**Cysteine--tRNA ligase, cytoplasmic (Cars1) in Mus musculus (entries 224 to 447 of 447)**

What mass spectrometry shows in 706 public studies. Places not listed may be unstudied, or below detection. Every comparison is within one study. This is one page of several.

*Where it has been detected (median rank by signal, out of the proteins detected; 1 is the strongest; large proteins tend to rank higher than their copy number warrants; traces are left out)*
Pfa1 embryonic fibroblasts | #1200 of 1900 (1 study)
hematopoietic progenitor cells | #2200 of 6600 (1 study)
hepatocytes | #2000 of 5300 (4 studies, 1000 to 4000)
dentate gyrus granule cell layer | #1700 of 3700 (1 study)
bone marrow-derived macrophages (Mus musculus with Mycobacterium avium) | #1300 of 2100 (1 study)
forearm bone | #2200 of 6400 (1 study)
γδT17 cells | #2200 of 6100 (1 study)
bone marrow-derived dendritic cells (Mus musculus with Murine coronavirus) | #1400 of 2600 (1 study)
flexor digitorum brevis muscle | #1100 of 1700 (1 study)
thoracic aorta | #2500 of 7900 (1 study)
femur | #2200 of 6200 (1 study)
subcutaneous white adipose tissue | #2200 of 6100 (3 studies, 2200 to 2300)
hippocampus | #1900 of 4400 (36 studies, middle half 1100 to 2200)
epididymal white adipose tissue | #1900 of 4800 (3 studies, 1400 to 2600)
bone marrow-derived dendritic cells | #1400 of 2600 (1 study)
bone marrow pro/pre-B cells | #1800 of 4200 (1 study)
spleen B cells | #2200 of 5900 (2 studies, 1900 to 2400)
pelvis | #2200 of 6100 (1 study)
lung neutrophils | #1800 of 4000 (2 studies, 1500 to 2100)
peritoneal exudate cells | #2000 of 4700 (1 study)
cerebellum | #2100 of 5500 (9 studies, middle half 1900 to 2200)
tail tendon | #1400 of 2300 (1 study)
lung | #2200 of 6000 (16 studies, middle half 1900 to 2600)
sciatic nerve | #2100 of 5500 (6 studies, 900 to 2900)
adipose tissue | #2400 of 6500 (1 study)
blood plasma | #1400 of 2400 (1 study)
small intestine epithelium | #1900 of 4200 (2 studies, 1800 to 2100)
subcutaneous adipose tissue | #2300 of 6200 (2 studies, 2300 to 2400)
3T3-L1 adipocytes | #1600 of 3000 (1 study)
spinal cord | #1700 of 3400 (4 studies, 1400 to 2300)
brown adipose tissue | #2200 of 5300 (6 studies, 1900 to 3100)
preMegE bone marrow progenitors | #1900 of 4200 (1 study)
medial prefrontal cortex | #1500 of 2400 (1 study)
brainstem | #1700 of 3300 (1 study)
motor cortex | #1400 of 2100 (1 study)
intestinal crypts | #1900 of 4100 (1 study)
gonadal white adipocytes | #2600 of 7600 (1 study)
kidney abscess (Mus musculus with Staphylococcus aureus) | #1400 of 2100 (1 study)
brain endothelial cells | #2100 of 4900 (4 studies, 1600 to 3600)
pulmonary artery smooth muscle cells | #1400 of 2200 (1 study)
glomerular endothelial cells | #1900 of 4000 (1 study)
kidney | #2400 of 5900 (17 studies, middle half 2000 to 3000)
glomerulus | #2400 of 6100 (3 studies, 2100 to 3600)
fetal liver HSPCs | #1900 of 3800 (1 study)
ovary | #2600 of 6900 (2 studies)
frontal cortex | #2300 of 5400 (2 studies, 2000 to 2600)
cardiac outflow tract | #2500 of 6200 (1 study)
gastric epithelial cells | #2100 of 4400 (1 study)
peritoneal mast cells | #2200 of 4700 (1 study)
peritoneal macrophages | #2600 of 6800 (1 study)
naive CD4+ T cells | #2100 of 4200 (2 studies, 1600 to 2500)
left ventricle | #2300 of 4800 (5 studies, 1400 to 3000)
cecum | #2100 of 4200 (1 study)
left atrium | #2400 of 5300 (2 studies, 2000 to 2900)
right atrium | #2500 of 5500 (2 studies, 2100 to 2900)
right ventricle | #2400 of 4900 (3 studies, 2300 to 3200)
heart | #2400 of 4700 (17 studies, middle half 1700 to 3000)
intestinal epithelial cells | #3000 of 7300 (1 study)
colon epithelium (Mus musculus with Citrobacter rodentium) | #2800 of 6300 (1 study)
calvaria | #2400 of 4600 (1 study)
back skin | #2100 of 3600 (1 study)
aorta | #2400 of 4200 (2 studies, 1900 to 2800)
bone marrow inflammatory monocytes | #3000 of 6700 (1 study)
bone marrow monocytes | #2400 of 4100 (1 study)
spleen T cells | #2200 of 3300 (1 study)
Y1 cells | #2200 of 3400 (1 study)
Hoxb8-derived neutrophils | #2500 of 3900 (1 study)
blood myeloid cells | #3000 of 6000 (1 study)
kidney glomerulus | #3700 of 8800 (1 study)
naive CD8+ T cells | #2800 of 4700 (2 studies, 2500 to 3100)
marginal zone B cells | #2900 of 4900 (1 study)
splenic marginal zone B cells | #2900 of 4900 (1 study)
splenic red pulp macrophages | #3600 of 6400 (1 study)
pancreatic epithelial cells | #3400 of 5400 (1 study)
kidney tubules | #3800 of 6100 (2 studies, 3600 to 3900)

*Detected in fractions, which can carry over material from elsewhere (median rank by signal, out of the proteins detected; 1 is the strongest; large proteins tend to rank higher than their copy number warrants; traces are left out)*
brain endothelial cells, extracellular vesicles | #89 of 4900 (1 study)
Renca cells, extracellular vesicles | #38 of 840 (1 study)
blood plasma, extracellular vesicles | #64 of 1500 (1 study)
primary myoblasts, cytoplasm | #160 of 3800 (1 study)
embryonic fibroblasts, cytoplasm | #170 of 2000 (1 study)
SCLC cells, extracellular vesicles | #210 of 2300 (1 study)
gastrocnemius muscle, soluble fraction | #290 of 4300 (1 study)
MH-S cells, extracellular vesicles | #340 of 4300 (1 study)
mouse embryonic fibroblasts, extracellular vesicles | #100 of 380 (1 study)
9091 pancreatic cancer cells, culture medium | #300 of 2700 (1 study)
C2C12 cells, cytoplasm | #490 of 6900 (1 study)
embryonic stem cells, cytosol | #390 of 3300 (1 study)
embryonic fibroblasts, chromatin gradient fraction 2 | #320 of 1900 (1 study)
small intestine, extracellular vesicles | #220 of 900 (1 study)
pancreatic cancer cells, culture medium | #420 of 2800 (1 study)
small intestinal epithelial cells, cytosol | #580 of 4900 (1 study)
skeletal muscle, cytosol | #350 of 1500 (1 study)
cortical cultures, culture medium | #480 of 2500 (1 study)
embryonic stem cells, nucleus | #640 of 4200 (1 study)
cortical cultures, culture medium (Mus musculus with Human alphaherpesvirus 1) | #520 of 2600 (1 study)
primary hepatocytes, culture medium | #580 of 2900 (1 study)
stem cells, chromatin | #720 of 4300 (1 study)
liver, post-nuclear supernatant | #680 of 3800 (1 study)
hepatic stellate cells, cytosol | #630 of 3100 (1 study)
dermal microvascular endothelial cells, extracellular vesicles | #670 of 3300 (1 study)
embryonic fibroblasts, membranes | #710 of 3700 (1 study)
8661 pancreatic cancer cells, culture medium | #620 of 2600 (1 study)
liver, cytoplasm | #1000 of 6600 (1 study)
mesothelial cells, cytosol | #810 of 4200 (1 study)
cancer-associated fibroblasts, culture medium | #730 of 3400 (1 study)
bone marrow, cytoplasm | #1100 of 7300 (1 study)
iKras PDAC cells, RNA-bound proteins (OOPS interface) | #610 of 2200 (1 study)
T-cell blasts, exosomes | #770 of 3500 (1 study)
heart left ventricle, soluble fraction | #1000 of 5500 (1 study)
cerebral cortex, cytosol | #1300 of 8200 (1 study)
brain, pericentric heterochromatin | #760 of 2800 (1 study)
liver, nucleus | #790 of 2800 (1 study)
iKras PDAC cells, OOPS organic phase | #790 of 2800 (1 study)
cortical neuron soma, soma | #1200 of 5800 (1 study)
cerebral cortex, synaptoneurosomes | #1400 of 8600 (1 study)
bone marrow neutrophils, neutrophil extracellular traps (Mus musculus with SFTS virus) | #1000 of 4200 (1 study)
astrocytes, culture medium | #950 of 3400 (1 study)
hippocampus, cytosol | #1400 of 7800 (1 study)
T-cell blasts, T-cell immunological synaptosomes | #950 of 3300 (1 study)
gonadal white adipocytes, culture medium | #1400 of 6900 (1 study)
pancreas, soluble fraction | #1100 of 4000 (1 study)
cortical neuron neurites, neurites | #1200 of 4500 (1 study)
cerebral cortex, synaptosomes | #1600 of 6400 (2 studies, 1200 to 2000)
liver, nuclear extract | #1800 of 6500 (1 study)
hippocampus, synaptosomes | #1900 of 6400 (2 studies, 1400 to 2400)
striatum, synaptosomes | #2300 of 7800 (1 study)
brain microvessels, microvascular fragments | #2700 of 9100 (1 study)

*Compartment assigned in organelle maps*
cytosol | kidney, liver, tibialis anterior muscle, RAW264.7 cells

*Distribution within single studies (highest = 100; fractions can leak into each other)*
glomerular endothelial cells 100, podocytes 38, mesangial cells 34
liver 100, brain 78, kidney 39
thymus 100, spleen 58, lung 20
BV-2 cells 100, cultured microglia 90, microglia 35
liver 100, brain 83, kidney 54
skeletal muscle 100, small intestine 91, bone marrow 86, liver 76, down to kidney 42
dorsal root ganglion 100, paw skin 70, dorsal spinal cord 65, sciatic nerve 40
fractions of neural stem cells: cytosol 100, whole 47, nucleus 17
fractions of 4T1 cells: 2800 g pellet 100, large extracellular vesicles 95, blebbisomes 51, small extracellular vesicles 22, down to motile vesicles 21

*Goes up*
primary B cells from mouse lymph nodes, activated in culture; LPS + IL-4 stimulation vs naive: 5.9× (n=3)
primary B cells from mouse lymph nodes; activated vs naive: 6× (n=3)
CD19+ B cells sorted from lymph nodes of adult C57BL/6 mice; LPS and IL-4 (24 h) vs naive: 4.1× (n=3)
splenic CD23+ B cells from mice, purified and stimulated in vitro; TLR9 ligand added vs none, in wild-type B cells stimulated with anti-IgM and anti-CD40: 1.6× (n=4)
splenic CD23+ B cells from mice, purified and stimulated in vitro; TLR9 ligand added vs none, in Rock1 knockout B cells stimulated with anti-IgM and anti-CD40: 1.7× (n=4)
B cells purified from lymph nodes of adult C57BL/6 mice; anti-CD40 (40 h) vs naive: 2.3× (n=3)
B cells purified from lymph nodes of adult C57BL/6 mice; anti-CD40 + IL-4 (40 h) vs naive: 3.4× (n=3)
B cells purified from lymph nodes of adult C57BL/6 mice; anti-IgM (40 h) vs naive: 3.5× (n=3)
B cells purified from lymph nodes of adult C57BL/6 mice; anti-IgM + anti-CD40 (40 h) vs naive: 4× (n=3); this study has 2 more such comparisons
single pre-implantation mouse embryos; FOXO inhibitor vs none, both under mTOR inhibitor for 5 days: 1.7× (n=4)
CD8+ T cells from wild-type mice; CD3/CD28 stimulation for 48 h vs not stimulated, Foxk1 knockout: 3.7× (n=4)
epididymal visceral white adipose tissue of mice; 8 weeks high-fat diet vs 8 weeks regular chow: 3× (n=5)
epididymal visceral white adipose tissue of mice; 4 weeks high-fat diet then 4 weeks chow vs 8 weeks regular chow: 2.4× (n=5)
mouse EPP2 pancreatic cancer cells with doxycycline-induced Cas9; Elp3 knockout vs control, both DMSO: 1.6× (n=5)
mouse EPP2 pancreatic cancer cells with doxycycline-induced Cas9; Ctu1 knockout vs control, both with 50 nM rapamycin: 1.8× (n=5)
mouse EPP2 pancreatic cancer cells with doxycycline-induced Cas9; Elp3 knockout vs control, both with 50 nM rapamycin: 2× (n=5)
heart tissue of mice; heterozygous Chchd10 mutant knock-in vs wild type: 2.4× (n=4)
heart of young mice; cardiac-specific Cox10 knockout vs wild type: 1.9× (n=5)
heart tissue of mice; Barth syndrome model vs wild type, both given solvent: 16× (n=3)
hearts of mice; AAV wild-type Rbm20 vs PBS, in wild-type mice: 1.3× (n=4)
NP-40 soluble fraction of left ventricles of 14-17 week old mice; Rbm20 P635L knock-in vs wild type: 1.3× (n=6)
NP-40 soluble fraction of left ventricles of 14-17 week old mice; Rbm20 R636Q knock-in vs wild type: 1.3× (n=6)
immortalized adult-derived mouse microglial (IMG) cells; LPS (24 h) vs untreated, in wild type cells: 1.5× (n=3)
immortalized bone-marrow-derived macrophages from mice; Pam3CSK4 (100 ng/mL, 6 h) vs untreated: 1.7× (n=3)
extracellular vesicles from J774 mouse macrophage cultures; Coxiella burnetii infection vs uninfected: 1.6×
kidney of adult mice; unilateral ureteral obstruction vs sham operation: 1.7× (n=5)
Slc33a1 knockout KPK mouse lung cancer cells; Slc33a1 knockout with empty vector vs Slc33a1 cDNA add-back: 1.4× (n=3)
whole lenses of postnatal day 1 C57BL/6J mice vs whole lenses of embryonic day 15.5 C57BL/6J mice; postnatal day 1 vs embryonic day 15.5, wild type: 1.5× (n=3)
liver of C57BL/6N-background mice; Apc/Smad4 intestinal cancer cachexia vs wild-type littermates, males: 1.3× (n=2)
mouse macrophages in culture; Neisseria OMVs (50 µg/mL, 24 h) vs PBS: 1.8× (n=3)
oocyte-like cells (mini-oocytes) induced in culture from mouse embryonic stem cells vs fully grown oocytes collected from ovaries of mice; 4F mini-oocytes (day 21) vs in vivo fully grown oocytes: 2× (n=3)
oocyte-like cells (mini-oocytes) induced in culture from mouse embryonic stem cells vs fully grown oocytes collected from ovaries of mice; 8F mini-oocytes (day 21) vs in vivo fully grown oocytes: 1.7× (n=3)
naive CD4+ T cells purified from spleens of mice; 24 h activation with anti-CD3/CD28 vs resting, young mice: 13× (n=3)
phagosomes isolated from RAW264.7 mouse macrophages; IFN-γ activation vs resting: quantified only in IFN-γ (n=3)
sperm from the cauda epididymis of 8-week-old male mice; Tmem232 knockout vs wild type: 1.9× (n=3)

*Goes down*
secreted proteins in concentrated culture supernatant of mouse 9091 pancreatic cancer cells; trametinib plus nintedanib (3 days) vs untreated: 1.8× (n=3)
secreted proteins in concentrated culture supernatant of mouse 9091 pancreatic cancer cells; trametinib plus nintedanib (7 days) vs untreated: 3.2× (n=3)
primary B cells from mouse lymph nodes, activated in culture; rapamycin vs no rapamycin, both with anti-IgM + anti-CD40 + IL-4: 2.6× (n=3)
single pre-implantation mouse embryos; CPT1 inhibitor vs none, both under mTOR inhibitor for 5 days: 1.5× (n=4)
mouse embryonic fibroblasts and early iPSC colonies during reprogramming with Yamanaka factors; CYLD-deficient vs wild-type, day 3 of reprogramming: 2.4× (n=3)
mouse embryonic fibroblasts and early iPSC colonies during reprogramming with Yamanaka factors; CYLD-deficient vs wild-type, day 4 of reprogramming: 2.9× (n=3)
conditioned Opti-MEM medium (secretome) of doxycycline-induced Cas9 mouse embryonic fibroblasts; Dmxl1 and Dmxl2 double knockout vs control sgRNA: 1.9× (n=5)
mouse embryonic stem cell-derived gastruloids; 48 h vs 0 h: 1.8× (n=3)
mouse embryonic stem cell-derived gastruloids; 96 h vs 0 h: 1.5× (n=3)
mouse embryonic stem cell-derived gastruloids; 120 h vs 0 h: 1.8× (n=3)
neutrophils differentiated from mouse Hoxb8 cells for 4 days vs mouse Hoxb8 cell-derived progenitors, before differentiation; day 4 neutrophils vs day 0 progenitors, control cells: 1.6× (n=3)
mouse MH22a hepatoma cells; tirapazamine-resistant subline (kept in 5 µM tirapazamine) vs parental line: 1.4× (n=3)
serum-free conditioned medium of mouse RAW264.7 macrophage cells; DMXAA (4 h) vs DMSO: 1.9× (n=3)
spleen of C57BL/6J mice; 4 weeks vs 1 week of age: 1.6× (n=10)

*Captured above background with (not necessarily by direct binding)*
RNA-bound peptides from brain cells of 12-week-old wild-type and R6/2 Huntington's disease model mice; UV cross-linked vs non-cross-linked, R6/2 model: quantified only in HD UV (n=5)
streptavidin pull-downs from mouse N2a cells stably expressing myc-APEX2-CCNF; APEX2-CCNF biotinylation with biotin-phenol vs without biotin-phenol: 3.1× (n=3)
anti-DDX41 or IgG immunoprecipitates from mouse retina; anti-DDX41 pull-down from wild-type vs IgG control pull-down: 3.5× (n=4)

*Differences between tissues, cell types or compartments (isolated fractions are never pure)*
extracellular vesicles from mouse 4T1 breast cancer cells; MoVes vs large EVs: 5.3× lower (n=3)
Mus musculus; brain capillary fraction vs whole brain lysate: 1.6× lower (n=4)
Mus musculus; isolated brain endothelial cells vs full brain tissue: 2.1× lower (n=4)
Mus musculus; GFP-positive interneurons vs GFP-negative cells, both sham: 2.2× lower (n=6)
Mus musculus; dentate gyrus granule cells vs CA pyramidal cells: 1.9× lower (n=2)
Mus musculus; dorsal spinal cord vs dorsal root ganglia: 1.5× lower (n=6)
Mus musculus; kidney vs brain: 2× lower (n=2)
Mus musculus; kidney vs brain: 1.6× lower (n=2)
Mus musculus nuclear extract; kidney vs liver, ZT4: 2.8× lower (n=3)
Mus musculus nuclear extract; kidney vs liver, ZT7: 2.7× lower (n=3)
Mus musculus nuclear extract; kidney vs liver, ZT10: 2.6× lower (n=3)
Mus musculus nuclear extract; lung vs liver, ZT7: 1.9× lower (n=3)
Mus musculus nuclear extract; lung vs liver, ZT10: 2.6× lower (n=3)
Mus musculus; mesangial cells vs endothelial cells: 2.7× lower (n=5)
mouse neural stem cells; nucleus vs whole cell input: 2.7× lower (n=4)
mouse neural stem cells; nucleus vs cytosol: 5.7× lower (n=4)
Mus musculus; pDC vs cDC1: 1.8× lower (n=4)
Mus musculus; podocytes vs endothelial cells: 2.5× lower (n=5)
Mus musculus; preCFU-E vs preMegE, both wild type: 1.6× higher (n=3)
Mus musculus; outer nuclear layer vs photoreceptor segments, in control mice: 2.2× lower (n=6)
heart tissue of mice; right atrium vs right ventricle: 1.5× higher (n=3)
Mus musculus T-cell blasts; exosomes vs parental cell lysate: 4.3× lower (n=3)
Mus musculus T-cell blasts; TIS vs parental cell lysate: 1.9× lower (n=3)
Mus musculus T-cell blasts; CD8+ vs CD4+ T-cell blast lysate: 1.6× higher (n=3)

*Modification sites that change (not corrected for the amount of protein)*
S102 phosphorylation (Q9ER72): ULK1/ULK2 double knockout mouse embryonic fibroblasts; HBSS starvation (1 h) vs fed DMEM, in ULK1-re-expressing cells: 1.6× higher (n=5)
S102 phosphorylation (Q9ER72): quiescent primary lung fibroblasts from mice, grown to confluence in culture; 450 mOsm/l medium vs 350 mOsm/l control, both at 37 °C: 1.4× lower (n=2)
S117 phosphorylation (Q9ER72): ULK1/ULK2 double knockout mouse embryonic fibroblasts; HBSS starvation (1 h) vs fed DMEM, in ULK1-re-expressing cells: 2.7× higher (n=5)
S390 phosphorylation (Q9ER72): mouse 3T3-L1 adipocytes differentiated in culture; chronic insulin vs untreated, both insulin-stimulated: 2.3× higher (n=4)
S390 phosphorylation (Q9ER72): ULK1/ULK2 double knockout mouse embryonic fibroblasts; HBSS starvation (1 h) vs fed DMEM, in ULK1-re-expressing cells: 2× higher (n=5)
S390 phosphorylation (Q9ER72): ULK1/ULK2 double knockout mouse embryonic fibroblasts; human ULK1 re-expression vs vector control, both starved in HBSS: 28× higher (n=5)
S390 phosphorylation (Q9ER72): mouse embryonic fibroblast lysate immobilized on beads, on-bead in vitro kinase assay; wild-type ULK1 vs kinase-dead ULK1: 18× higher (n=3)
S390 phosphorylation (Q9ER72): mouse embryonic stem cells (E14TG2a) differentiated towards epiblast-like cells; 72 h of epiblast-like cell induction vs untreated: 5.8× lower (n=4)
S390 phosphorylation (Q9ER72): mouse embryonic stem cells grown in SILAC medium; etoposide (0.5 µM, 4 h) vs untreated: 1.8× higher (n=2)
S390 phosphorylation (Q9ER72): mouse NIH3T3 cell clones stably expressing human Erk1; day 3 vs day 1 after plating, Erk1 R84H: 1.9× higher (n=3)
Y352 phosphotyrosine (Q9ER72): mouse NMuMG mammary epithelial cells stably expressing the indicated construct; Fgfr2 lacking exon 18 vs full-length Fgfr2: 2.2× higher (n=3)